macrophage migration inhibitory factor (XP_017283750.1), Kryptolebias marmoratus

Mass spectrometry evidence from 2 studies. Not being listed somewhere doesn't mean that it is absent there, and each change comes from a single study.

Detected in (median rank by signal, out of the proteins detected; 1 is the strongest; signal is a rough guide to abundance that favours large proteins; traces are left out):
forebrain — #220 of 1200 (1 study)
brain — #320 of 810 (1 study)
liver — #440 of 800 (1 study)